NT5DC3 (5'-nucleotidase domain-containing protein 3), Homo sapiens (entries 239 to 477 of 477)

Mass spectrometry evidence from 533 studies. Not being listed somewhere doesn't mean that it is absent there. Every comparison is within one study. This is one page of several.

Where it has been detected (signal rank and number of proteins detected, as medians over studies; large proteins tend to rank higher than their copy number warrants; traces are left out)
  mammary xenograft tumor (Homo sapiens with Mus musculus) | #4000 of 8100 (1 study)
  telencephalic organoids | #3500 of 5900 (1 study)
  iPSC-derived midbrain progenitor cells | #3700 of 6700 (1 study)
  THP-1 cells (Homo sapiens with Semliki Forest virus) | #3200 of 4900 (1 study)
  A549-hACE2 cells | #3700 of 6700 (1 study)
  Huh7 cells (Homo sapiens with MERS coronavirus) | #3800 of 6900 (1 study)
  SW480 cells | #4000 of 7900 (5 studies, 2400 to 4700)
  colorectal adenoma | #3300 of 5200 (2 studies, 3000 to 3600)
  OV231 cells | #3900 of 7200 (1 study)
  renal proximal tubular epithelial cells | #3700 of 6400 (1 study)
  liver | #3800 of 6700 (2 studies, 2800 to 4700)
  pericytes (Homo sapiens with Severe acute respiratory syndrome coronavirus 2) | #3700 of 6500 (1 study)
  HFFF-TERT fibroblasts | #3800 of 6900 (2 studies, 3600 to 4000)
  iPSC-derived midbrain dopaminergic neurons | #3800 of 6800 (2 studies, 3200 to 4400)
  luminal progenitor cells | #3500 of 5800 (1 study)
  bladder cancer cell lines | #3200 of 4900 (1 study)
  H460 cells | #3800 of 6500 (1 study)
  D283 Med cells | #4600 of 9600 (1 study)
  renal proximal tubular epithelial cells (Homo sapiens with BK polyomavirus) | #3700 of 6400 (1 study)
  DU145 cells | #3600 of 6000 (1 study)
  SK-OV-3 cells | #3300 of 4800 (1 study)
  cancer cell lines | #3900 of 6900 (2 studies, 3000 to 4900)
  SK-N-BE(2) cells (Homo sapiens with Human alphaherpesvirus 3) | #3500 of 5600 (1 study)
  PANC-1 cells | #4000 of 7200 (4 studies, 3500 to 4200)
  gastric cancer cell lines | #4100 of 7500 (1 study)
  peripheral blood leukemia cells | #3600 of 5800 (1 study)
  breast tumor | #3500 of 5700 (2 studies, 2600 to 4500)
  LX-2 cells | #4000 of 7300 (2 studies, 3500 to 4500)
  cancer-associated fibroblasts | #3900 of 6700 (2 studies, 3600 to 4100)
  MCF7 and T47D cells | #4100 of 7400 (1 study)
  LS1034 cells | #4200 of 7900 (1 study)
  Ramos cells | #3900 of 6800 (1 study)
  urothelial cells (Homo sapiens with BK polyomavirus) | #4100 of 7500 (1 study)
  urothelial cells | #4100 of 7500 (1 study)
  THP-1 macrophages | #3600 of 5500 (4 studies, 3100 to 3700)
  U937 cells | #3800 of 6400 (1 study)
  LM2 cells | #4100 of 7400 (1 study)
  iPSC-derived cardiomyocytes | #4400 of 8500 (2 studies, 3400 to 5500)
  MCF10A cells | #4100 of 7400 (3 studies, 4000 to 4500)
  OVCAR-3 cells | #4500 of 8700 (2 studies, 3800 to 5200)
  foreskin fibroblasts | #4600 of 9000 (1 study)
  Caco-2 cells (Homo sapiens with Severe acute respiratory syndrome coronavirus 2) | #4200 of 7400 (1 study)
  IGROV1 cells | #3500 of 5200 (1 study)
  induced pluripotent stem cells | #4300 of 7700 (10 studies, middle half 3600 to 4900)
  transplanted colon organoids | #4000 of 6700 (1 study)
  organotypic epidermis | #4000 of 6700 (1 study)
  HEK293 Flp-In cells | #4500 of 8400 (1 study)
  blood neutrophils | #3500 of 5000 (1 study)
  CD4+ T cells | #4300 of 7700 (1 study)
  colorectal tumor | #4500 of 8000 (2 studies, 4000 to 5000)
  EGI-1 cells | #3800 of 5800 (1 study)
  Huh7 cells | #4300 of 7500 (8 studies, middle half 3500 to 4900)
  SUM159PT cells | #4300 of 7200 (1 study)
  intestinal organoid monolayers (Homo sapiens with microbial community) | #4000 of 6300 (1 study)
  U2OS cells | #4400 of 7500 (8 studies, middle half 3800 to 4400)
  colon goblet cells | #4200 of 6800 (1 study)
  MFM223 and MDA-MB-231 cells | #4300 of 6900 (1 study)
  MEG-01 cells | #4400 of 7300 (2 studies, 3700 to 5200)
  BJ-5ta cells | #4200 of 6400 (1 study)
  HAP1 cells | #4400 of 7200 (8 studies, middle half 3300 to 4700)
  Caco-2 cells | #4400 of 7100 (2 studies, 4100 to 4700)
  NCI-H292 cells | #4100 of 6000 (1 study)
  medulloblastoma | #4600 of 7700 (2 studies, 4400 to 4800)
  liver metastasis | #4500 of 7000 (1 study)
  HaCaT cells | #5000 of 9000 (2 studies, 5000 to 5100)
  1321N1 cells | #5500 of 11000 (1 study)
  jejunal enteroids | #4400 of 6700 (1 study)
  medulloblastoma tumor | #4900 of 8300 (1 study)
  placenta barrier model | #4600 of 7200 (1 study)
  lung | #5400 of 9800 (2 studies, 4100 to 6700)
  EBC-1 cells | #4600 of 7100 (1 study)
  NCI-H929 cells | #5000 of 8500 (1 study)
  OV81.2 cells | #4700 of 7200 (1 study)
  1BR3-hTERT cells | #4700 of 7400 (1 study)
  trophectoderm-like cells | #5100 of 8600 (1 study)
  U-87 MG cells | #4900 of 7900 (2 studies, 4400 to 5400)
  Hep3B2.1-7 cells | #4500 of 6600 (1 study)
  MV4-11 cells | #5100 of 8400 (2 studies, 4900 to 5300)
  HMy2.C1R cells | #4900 of 7700 (1 study)
  HUVEC | #5200 of 8500 (3 studies, 3600 to 5600)
  Flp-In 293 cells | #4900 of 7700 (1 study)
  TEX cells | #4600 of 6800 (1 study)
  embryonic stem cells | #5300 of 9000 (3 studies, 4900 to 5700)
  K562 cells | #5100 of 7900 (6 studies, 3400 to 5400)
  HMC3 cells | #5200 of 8100 (2 studies, 4800 to 5500)
  lung endothelial cells | #5400 of 8500 (1 study)
  ovarian tumor | #5600 of 8900 (1 study)
  LP-1 cells | #5400 of 8100 (1 study)
  leukemic stem/progenitor cells | #5300 of 7800 (1 study)
  JJN-3 cells | #5500 of 8400 (1 study)
  kidney endothelial cells | #5600 of 8500 (1 study)
  MD55A3 cells | #5300 of 7700 (1 study)
  liver endothelial cells | #5600 of 8400 (1 study)
  iPSC-derived dopaminergic neurons | #5800 of 8800 (1 study)
  cardiac endothelial cells | #5700 of 8400 (1 study)
  NALM-6 cells | #5600 of 8100 (1 study)
  iPSC-derived neural cells | #5700 of 8300 (1 study)

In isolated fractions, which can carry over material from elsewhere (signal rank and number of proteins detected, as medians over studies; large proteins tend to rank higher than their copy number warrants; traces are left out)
  PC-3 cells, membranes | #470 of 4600 (1 study)
  HEK293T cells, microsomes | #640 of 6400 (1 study)
  MOLM-13 cells, mitochondria | #400 of 2100 (1 study)
  HEK293 cells, mitochondria | #530 of 3000 (2 studies, 300 to 770)
  U2OS cells, mitochondria | #500 of 2100 (1 study)
  HEK293T cells, mitochondria | #740 of 2800 (3 studies, 690 to 830)
  angular gyrus, Sarkosyl-soluble fraction | #920 of 4000 (1 study)
  fibroblasts, organelles | #1400 of 6700 (1 study)
  angular gyrus, sarkosyl-insoluble fraction | #1500 of 7500 (1 study)
  cerebral cortex, synaptoneurosomes | #1400 of 5400 (1 study)
  fibroblasts, organelles (Homo sapiens with Murine respirovirus) | #1500 of 6700 (1 study)
  IMR-90 cells, soluble fraction | #1600 of 7100 (1 study)
  metastatic melanoma tissue, extracellular vesicles | #1700 of 6000 (1 study)
  glioblastoma cells, mitochondria-associated membranes | #2000 of 7500 (1 study)
  fibroblasts, nucleus | #2000 of 6600 (1 study)

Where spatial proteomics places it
  mitochondrion | U2OS cells, NCI-H1975 cells, Flp-In 293 cells, MRC-5 cells, fibroblasts, liver, HEK293 cells, THP-1 cells, iNeurons, A549 cells

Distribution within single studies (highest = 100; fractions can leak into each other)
  biliary tract cancer cell lines 100, skin cancer cell lines 58, thyroid cancer cells 51, pancreas cancer cell lines 44, down to haematopoietic and lymphoid cancer cell lines 16
  HCC1143 cells 100, HCC38 cells 86, BT-20 cells 81, MDA-MB-157 cells 68, down to T47D cells 45
  foreskin fibroblasts 100, embryoid bodies 58, embryonic stem cells 53
  foreskin fibroblasts 100, embryonic stem cells 71, embryoid bodies 56
  SH-4 cells 100, SK-MEL-3 cells 60, G-361 cells 18, A375 cells 13, down to RPMI-7951 cells 3
  697 cells 100, ALL-PO cells 78, LC4-1 cells 54, HAL-01 cells 54, down to COG-LL-394h cells 11
  COR-L24 cells 100, TT cells 18, SU.86.86 cells 17, KYSE-270 cells 9
  RPE1 cells 100, HCT116 cells 86, U2OS cells 49, HEK293T cells 47
  SNU-387 cells 100, SNU-182 cells 53, HepG2 cells 48, PLC/PRF/5 cells 32, down to HuH-1 cells 8
  Panc 10.05 cells 100, AsPC-1 cells 63, SW1990 cells 60, PANC-1 cells 31, down to HPAC cells 22
  GAMG cells 100, HepG2 cells 66, RKO cells 65, LNCaP cells 58, down to Jurkat cells 7
  SNU-387 cells 100, SNU-182 cells 53, HepG2 cells 48, PLC/PRF/5 cells 31, down to HuH-1 cells 8
  GIN31 cells 100, GIN8 cells 66, astrocytes 51, GIN28 cells 41
  fractions of neural stem cells: cytosol 100, whole 80, nucleus 39
  NOMO-1 cells 100, K562 cells 46, MOLM-16 cells 21
  fractions of MDA-MB-231 cells: motile vesicles 100, blebbisomes 51, large extracellular vesicles 47, small extracellular vesicles 7

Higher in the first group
  22Rv1 prostate cancer cells vs benign RWPE-1 cells, both in MEM, in human 22Rv1 prostate cancer cells vs human RWPE-1 benign prostate epithelial cells: 4x (n=3)
  CR-1-31-B (10 nM, 36 h) vs DMSO, in human A375 melanoma cells: 1.6x (n=4)
  CR-1-31-B (10 nM, 36 h) vs DMSO, in BRAF-inhibitor-resistant human A375R melanoma cells selected with PLX4032: 1.6x (n=4)
  EBV infection (2 days) vs uninfected, in primary B cells isolated from human peripheral blood and cultured: 2.1x (n=3)
  EBV infection (4 days) vs uninfected, in primary B cells isolated from human peripheral blood and cultured: 2.1x (n=3)
  EBV infection (7 days) vs uninfected, in primary B cells isolated from human peripheral blood and cultured: 1.8x (n=3)
  EBV infection (14 days) vs uninfected, in primary B cells isolated from human peripheral blood and cultured: 1.6x (n=3)
  adipogenic differentiation (14 days) vs undifferentiated, in human bone marrow-derived mesenchymal stromal cells expanded in culture: 2.6x (n=5)
  colorectal cancer tumor vs adjacent normal tissue, in colon tissue from colorectal cancer patients: 1.8x (n=45)
  cortical organoids (IDMA medium) vs undifferentiated iPSCs, in 10-week cortical organoids differentiated from human induced pluripotent stem cells vs human induced pluripotent stem cells (UCLiOO017-A-1 line): 7.5x (n=3)
  cortical organoids (BrainPhys medium) vs undifferentiated iPSCs, in 10-week cortical organoids differentiated from human induced pluripotent stem cells vs human induced pluripotent stem cells (UCLiOO017-A-1 line): 19x (n=3)
  hypoxia (1% O2, 1 week) vs normoxia (21% O2), in human HEK293 wild-type cells: 1.7x (n=3)
  HCMV infection (72 h) vs mock, in wild-type cells, in human HFF-1 foreskin fibroblasts: 1.9x (n=4)
  HCMV infection (72 h) vs mock, in ZAP knockout cells, in human HFF-1 foreskin fibroblasts: 1.7x (n=4)
  Torin2 (24 h) vs DMSO, in human HMC3 microglial cells: 1.6x (n=3)
  replicative senescent vs proliferative, in NP-40-insoluble fraction of human IMR90 lung fibroblasts: 1.6x (n=4)
  Ngn2-induced neurons (18 days) vs hiPSCs, in human hiPSC-derived Ngn2-induced neurons vs human hiPSCs: 5x (n=2)
  day 1 vs day 0 of neuronal differentiation, in H9 human embryonic stem cells differentiating into induced neurons by NGN2 induction: 1.6x (n=2)
  day 2 vs day 0 of neuronal differentiation, in H9 human embryonic stem cells differentiating into induced neurons by NGN2 induction: 2x (n=2)
  day 4 vs day 0 of neuronal differentiation, in H9 human embryonic stem cells differentiating into induced neurons by NGN2 induction: 2.4x (n=2)
  day 6 vs day 0 of neuronal differentiation, in H9 human embryonic stem cells differentiating into induced neurons by NGN2 induction: 2.4x (n=2); this study has 3 more such comparisons
  day 60 vs day 5 of maturation, cTnC D65A mutant, in human iPSC-derived cardiomyocytes: 2.4x (n=3)
  day 17 of differentiation vs day 0, in human induced pluripotent stem cells differentiated into keratinocytes in culture: 2.7x (n=5)
  day 4 of differentiation vs day 0 iPSCs, in human Ff-I01 iPSCs differentiated into hepatocyte-like cells in 2D culture: 3.6x (n=2)
  day 7 of differentiation vs day 0 iPSCs, in human Ff-I01 iPSCs differentiated into hepatocyte-like cells in 2D culture: 2.7x (n=3)
  day 9 of differentiation vs day 0 iPSCs, in human Ff-I01 iPSCs differentiated into hepatocyte-like cells in 2D culture: 2.1x (n=3)
  day 11 of differentiation vs day 0 iPSCs, in human Ff-I01 iPSCs differentiated into hepatocyte-like cells in 2D culture: 1.6x (n=3); this study has 3 more such comparisons
  differentiation day 1 (24 h) vs proliferating myoblasts (day -1), in immortalized human KM155C25 skeletal muscle satellite cells: 1.4x (n=3)
  differentiation day 2 (48 h) vs proliferating myoblasts (day -1), in immortalized human KM155C25 skeletal muscle satellite cells: 1.3x (n=3)
  differentiation day 3 (72 h) vs proliferating myoblasts (day -1), in immortalized human KM155C25 skeletal muscle satellite cells: 1.3x (n=3)
  differentiation day 4 (96 h) vs proliferating myoblasts (day -1), in immortalized human KM155C25 skeletal muscle satellite cells: 1.3x (n=3)
  LNCaP prostate cancer cells vs benign RWPE-1 cells, both in MEM, in human LNCaP prostate cancer cells vs human RWPE-1 benign prostate epithelial cells: 4.9x (n=3)
  large cell neuroendocrine carcinoma vs adenocarcinoma, in early-stage non-small cell lung cancer tumours: 1.7x (n=10)
  TGF-β1 vs untreated, in conditioned medium of human LX-2 hepatic stellate cell line: 1.6x (n=4)
  stimulation (anti-CD3/CD28, IL-12, IL-18, 18 h) vs IL-2 only, in IL-2 expanded human MAIT cells isolated from blood and cultured: 3.1x (n=4)
  palbociclib (7 days) vs DMSO, in serum-containing medium, in human MDA-MB-231 breast cancer cells: 1.4x (n=2)
  palbociclib (7 days) vs DMSO, serum-free medium for the last 24 h, in human MDA-MB-231 breast cancer cells: 1.4x (n=3)
  MDA-MB-231 triple-negative breast cancer cells vs non-tumorigenic MCF-10A cells, in human MDA-MB-231 breast cancer cells vs human MCF-10A breast epithelial cells: 8x (n=9)
  E14 (1 µM, 18 h) vs DMSO, in human MM.1S multiple myeloma cells: 1.9x (n=4)
  day 10 vs day 1 of differentiation, with IGF1, in primary human myotubes differentiated in culture from skeletal muscle myoblasts in serum-free medium: 2.1x (n=4)
  EZH2 inhibitor vs DMSO, in human OCI-Ly7 diffuse large B cell lymphoma cells: 1.6x (n=4)
  RMC-7977 (168 h) vs DMSO, in human PANC-1 pancreatic cancer cells: 1.6x (n=3)
  day 59 duct-like organoids vs day 13 pancreatic progenitors, in pancreatic cells differentiated in vitro from human embryonic stem cell line HUES8: 1.4x (n=3)
  500 nM brequinar (7 days) vs DMSO, in human PaTu-8902 pancreatic cancer cells: 1.6x (n=3)
  5 uM brequinar (7 days) vs DMSO, in human PaTu-8902 pancreatic cancer cells: 1.8x (n=3)
  5 uM brequinar (24 h) vs DMSO, in human PaTu-8988T pancreatic cancer cells: 1.4x (n=3)
  PC3 prostate cancer cells vs benign RWPE-1 cells, both in MEM, in human PC3 prostate cancer cells vs human RWPE-1 benign prostate epithelial cells: 6x (n=3)
  rosiglitazone vs DMSO (4 days), in in vitro differentiated human SGBS adipocytes: 1.9x (n=4)
  10 µM TBBPS vs DMSO (4 days), in in vitro differentiated human SGBS adipocytes: 1.7x (n=4)
  10 µM TCBPA vs DMSO (4 days), in in vitro differentiated human SGBS adipocytes: 1.6x (n=4)
  10 µM TCBPS vs DMSO (4 days), in in vitro differentiated human SGBS adipocytes: 1.6x (n=4); this study has 4 more such comparisons
  differentiation for 10 days vs undifferentiated, wild type, in human SH-SY5Y neuroblastoma cells: 3.4x (n=3)
  MZ1-resistant vs parental, in human SUM159 breast cancer cells: 1.8x (n=4)
  SW620 vs SW480 cells, in human SW620 colorectal adenocarcinoma cells vs human SW480 colorectal adenocarcinoma cells: 1.3x (n=3)
  day 90 vs day 60, in intact dorsal forebrain-enriched telencephalic organoids grown from human H9 embryonic stem cells: 1.6x (n=3)
  MVA infection (12 h) vs mock-infected (12 h), in PMA-differentiated human THP-1 macrophages: 1.4x (n=2)
  MVA infection with cytosine arabinoside (12 h) vs mock-infected (12 h), in PMA-differentiated human THP-1 macrophages: 1.4x (n=2)
  TA shRNA knockdown vs no knockdown, both with doxycycline for 9 days, in human WaGa Merkel cell carcinoma cells: 1.9x (n=3)

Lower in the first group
  PTGES3 CRISPRi knockdown vs control sgRNA, in human 22Rv1 prostate cancer cells expressing CRISPRi: 3.4x (n=3)
  TGS1 knockdown vs control shRNA, in human acute myeloid leukaemia cells: 1.7x (n=3)
  SARS-CoV-2 infection vs mock, in primary human brain astrocytes cultured from healthy cortical tissue: 2.2x (n=3)
  HIV-1 and SARS-CoV-2 co-infection vs mock, in primary human brain astrocytes cultured from healthy cortical tissue: 2.3x (n=3)
  hESC-macrophage engraftment vs no macrophages, day 3, in engineered cardiac microtissues from human embryonic stem cell-derived cardiomyocytes and fibroblasts: 1.5x (n=7)
  hESC-macrophage engraftment vs no macrophages, day 14, in engineered cardiac microtissues from human embryonic stem cell-derived cardiomyocytes and fibroblasts: 2x (n=9)
  differentiated cells vs stem cells, in differentiated epithelial cells of human colon organoids grown in vitro vs stem cells of human colon organoids grown in vitro: 1.5x (n=3)
  FBL knockdown vs scrambled control, 48 h, in cultured human cells: 1.7x (n=3)
  FBL knockdown vs scrambled control, 96 h, in cultured human cells: 2.2x (n=3)
  gefitinib-resistant HCC827/GR vs parental HCC827, in human HCC827 lung adenocarcinoma cells: 5.6x (n=3)
  indisulam (24 h) vs DMSO, in human HCT116 cells: 1.5x (n=6)
  chronic heat stress 39 °C for 4 days vs 37 °C, Hsp90α knockout, in human HEK293T cells: 1.8x (n=3)
  chronic heat stress 39 °C for 4 days vs 37 °C, Hsp90β knockout, in human HEK293T cells: 1.5x (n=3)
  PSTK knockout vs wild type, both treated with BSO, in human HT-1080 cells: 2.4x (n=5)
  25 µM mitragynine (24 h) vs DMSO vehicle, in human HT-29 colorectal adenocarcinoma cells: quantified only in vehicle control (n=5)
  50 µM mitragynine (24 h) vs DMSO vehicle, in human HT-29 colorectal adenocarcinoma cells: quantified only in vehicle control (n=5)
  iPSC 201B7 vs parental dermal fibroblasts, in human induced pluripotent stem cells 201B7 vs human dermal fibroblasts HDF1388 in culture: 1.7x (n=3)
  day 5 vs day 3 of doxycycline-induced NGN3 differentiation, in human NGN3-inducible iPSC-derived neurons (NGN3m line) differentiated in culture: quantified only in Day 3 (n=3)
  basal-out suspension culture vs Matrigel culture, both in differentiation medium for 6 days, in human jejunal enteroids derived from adult stem cells: 4.2x (n=4)
  apical-out suspension culture vs Matrigel culture, both in differentiation medium for 6 days, in human jejunal enteroids derived from adult stem cells: 2.4x (n=4)
  chronic BRAF-inhibitor resistant vs parental, both DMSO-treated, in human K029A melanoma cells: 2x (n=3)
  day 15 of differentiation vs day 0, wild type, in human LUHMES cells differentiated towards neurons in culture: 1.6x (n=3)
  long-term estrogen-deprived (LTED) vs parental, both serum-starved and unstimulated, in human MCF7 breast cancer cells: 4.4x (n=3)
  tamoxifen-resistant (TAMR) vs parental, both serum-starved and unstimulated, in human MCF7 breast cancer cells: 2x (n=3)
  long-term estrogen-deprived (LTED) cells in their own estrogen-free medium vs parental cells in normal medium, in human MCF7 breast cancer cells: 3x (n=3)
  tamoxifen-resistant (TAMR) cells with 4-hydroxytamoxifen vs parental cells in normal medium, in human MCF7 breast cancer cells: 2.1x (n=3)
  long-term estrogen deprivation vs parental regular medium, in human MCF7 breast cancer cells: 4.7x (n=3)
  day 3 vs day 0 of neuronal induction, 2D culture, in human ReNcell neural stem cells differentiated into neurons: 1.7x (n=2)
  day 8 vs day 0 of neuronal induction, 2D culture, in human ReNcell neural stem cells differentiated into neurons: 2.5x (n=2)
  day 18 vs day 0 of neuronal induction, 2D culture, in human ReNcell neural stem cells differentiated into neurons: 1.5x (n=2)
  day 3 vs day 0 of neuronal induction, 3D culture, in human ReNcell neural stem cells differentiated into neurons: 1.6x (n=2); this study has 2 more such comparisons
  PMA-differentiated M0 macrophages vs undifferentiated THP-1 monocytes, in PMA-differentiated human THP-1 macrophages vs human THP-1 cells: 1.9x (n=3)

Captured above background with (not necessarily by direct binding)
  TMEM192-HA Lyso-IP of wild type cells vs cells without HA tag, in anti-HA Lyso-IP from human ARPE19 cells: 3.1x (n=4)
  anti-SSBP1 antibody vs control IgG, in antibody-guided proximity-labeling pull-downs from human HEK293T cells: 6x (n=3)

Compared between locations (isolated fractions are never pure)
  late vs early endosomes, infected without amphotericin B, in Homo sapiens A549 cells: 1.9x higher (n=3)
  density fraction 7 (mitochondria-enriched EVs) vs fraction 4 (endo-lysosomal-enriched EVs), in extracellular vesicles isolated by density gradient from postmortem brain tissue of individuals with Alzheimer's disease: 3.5x higher (n=8)
  density fraction 8 vs fraction 1, in extracellular vesicles isolated by density gradient from postmortem brain tissue of individuals with Alzheimer's disease: 3x higher (n=5)
  membrane/organelle fraction vs cytosol, resting cells, in Homo sapiens CD4+ T cells: 2.6x higher (n=3)
  FOXJ1-positive vs FOXJ1-negative epithelium, in laser-microdissected epithelial cells from human fallopian tube lesions and high-grade serous carcinoma: 2.2x higher (n=25)
  foreskin fibroblasts vs H9 embryonic stem cells, in Homo sapiens: 1.6x higher (n=3)
  foreskin fibroblasts vs HS980 embryonic stem cells, in Homo sapiens: 1.4x higher (n=3)
  HCT116 vs HCT15 cells, both with BSA vehicle, in Homo sapiens: 2.9x higher (n=6)
  HepG2 cells vs PH5CH hepatocytes, in Homo sapiens: 1.5x higher (n=3)
  HLE cells vs PH5CH hepatocytes, in Homo sapiens: 2.2x lower (n=3)
  MoVes vs small EVs, in extracellular vesicles from human MDA-MB-231 breast cancer cells: 15x higher (n=3)
  nucleus vs whole cell input, in human neural stem cells: 1.9x lower (n=4)
  nucleus vs cytosol, in human neural stem cells: 2.5x lower (n=4)
  islets vs exocrine tissue, non-pregnant, in Homo sapiens: 3.6x higher (n=6)
  white matter vs cortex in control brain, in laser-microdissected formalin-fixed post-mortem human brain tissue: 6.6x lower (n=3)

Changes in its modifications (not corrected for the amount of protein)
  K287 acetylation (Q86UY8): MS-275 (3 µM, 24 h) vs untreated, in human HAP1 cells: 1.6x higher (n=3)
  K355 acetylation (Q86UY8): MS-275 (3 µM, 24 h) vs untreated, in human HAP1 cells: 1.4x higher (n=3)
  K355 acetylation (Q86UY8): HDAC3 knockout with catalytically inactive HDAC3 vs wild type, in human HAP1 cells: 1.5x lower (n=3)